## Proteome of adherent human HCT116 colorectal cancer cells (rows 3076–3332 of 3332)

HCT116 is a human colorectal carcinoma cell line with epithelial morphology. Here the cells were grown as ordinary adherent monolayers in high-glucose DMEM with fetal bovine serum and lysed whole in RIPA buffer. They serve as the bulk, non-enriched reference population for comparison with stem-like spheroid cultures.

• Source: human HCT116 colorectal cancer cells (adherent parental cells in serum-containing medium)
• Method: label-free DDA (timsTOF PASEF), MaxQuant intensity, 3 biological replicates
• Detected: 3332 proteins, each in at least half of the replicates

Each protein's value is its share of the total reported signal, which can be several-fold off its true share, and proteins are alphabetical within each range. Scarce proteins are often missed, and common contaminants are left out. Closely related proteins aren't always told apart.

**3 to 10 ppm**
• AASDHPPT
• ABR
• ACAA2
• ACSF2
• AGO2/AGO1/AGO3/…
• ALAS1
• ANAPC1
• APIP
• APPL2
• ARAF
• ARHGEF10
• ARK2N
• ARL6IP4
• ATF7IP
• ATP2C1
• ATP6V1E1
• ATP6V1F
• ATPAF2
• ATR
• BAG4
• BAZ2A
• BCAR1
• CCDC134
• CCDC9
• CCND1
• CDC42BPA
• CHD1L
• CHD7/CHD8/CHD6/…
• CKS2
• CLIP1
• CLPTM1
• COG4
• COG7
• COQ3
• COX15
• CPNE2
• CRIP2
• CSTF2T
• DAP
• DBT
• DCUN1D3
• DENND10
• DFFB
• DHX33
• DHX8
• DNAJC1
• DOCK5
• DOCK6
• DPY19L1
• DUSP23
• DUSP3
• DVL2/DVL3
• EDRF1
• EFL1
• EHBP1
• EHD2
• ELMO3
• ENY2
• ERICH5
• ESS2
• EXOC1
• EXOC2
• EXOC7
• FAR1
• FBXO11
• FIBP
• FKBP9/FKBP9P1
• FLOT2
• FMR1
• FNTB
• GADD45GIP1
• GALNT2
• GATAD2A
• GINS3
• GLA
• GMPR
• GPX4
• GRK2/GRK3
• GSTT2B/GSTT2
• HDHD2
• HERC4
• HMGN2
• HMGN5
• HOOK3
• HSDL1
• IKBKG
• INTS2
• INTS3
• IRF2BP2
• IVD
• IWS1
• KGD4
• KIAA1671
• KIF11
• KIF4A
• KMT2A
• KRTCAP2
• LAMB1
• LAP3
• LGMN
• LRRC41
• LRRC8A
• LRSAM1
• LUZP1
• MAD1L1
• MAEA
• MAN1A1
• MAP7
• MBLAC2
• MED13
• MED31
• MGAT2
• MMAB
• MMTAG2
• MNAT1
• MOB4
• MPI
• MRPL19
• MRPL20
• MRPL27
• MRPL30
• MRPL53
• MT-ND4
• MTFR1L
• NBAS
• NCDN
• NDUFAF2
• NECAP2
• NECTIN2
• NME7
• NOM1
• NSUN4
• OSBPL9
• OXR1
• OXSM
• PAAT
• PAM
• PAPSS2
• PCYOX1L
• PDCD2L
• PELO
• PLCG2
• PML
• POLR3B
• POLR3C
• POU2F1/POU2F3/POU2F2
• PPP1R14C
• PREB
• PRIM1
• PRKCD
• PRMT3
• QRICH1
• RAP1A
• RBM12B
• RBM27
• RBM33
• RBPJ
• REEP6
• RFX1
• RMDN3
• RNF214
• RNGTT
• RPAP1
• RPP14
• RPUSD2
• RREB1
• RSF1
• RSRC2
• SCLY
• SEC16A
• SINHCAF
• SLAIN2
• SLC12A2
• SLC12A4/SLC12A6
• SLC38A1
• SLC39A7
• SLMAP
• SNX12
• STAMBP
• STRBP
• STX8
• STXBP3
• SUGP1
• SUPT4H1
• SYNRG
• TACC3
• TAF4
• TANK
• TBC1D24
• TENT4B
• TFDP1
• TFIP11
• TIGAR
• TMEM209
• TNS4
• TOP2A
• TOP2B
• TPBG
• TPMT
• TPP1
• TRIM16
• TRIP11
• TRMT6
• TYMS
• UBE2Z
• UBE4A
• UBE4B
• UTP23
• VIL1
• VPS26B
• VPS26C
• VPS33B
• WASHC5
• WDR45B
• WRNIP1
• XRN1
• YAP1
• ZBTB21
• ZFAND6
• ZFP36L1
• ZNF185
• ZNF629

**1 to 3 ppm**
• ARID2
• BDH2
• CCDC50
• DHX40
• ERBIN
• EXOC8
• FTH1
• GATC
• GPATCH8
• GPX1
• GRIPAP1
• HID1
• IKBIP
• INTS6
• LAS1L
• MIOS
• NAGK
• NIPBL
• PI4KA/PI4KAP2
• RBM5
• RRAGA/RRAGB
• SHOC2
• SNAPIN
• SORT1
• SPIN1
• TMED1
• TOMM6
• TP53I11
• TRAFD1
• UNC13B/UNC13A/UNC13C
• VIM
• ZMYND8

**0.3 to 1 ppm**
• PPIC
• SRPK2/SRPK3
• TMEM106B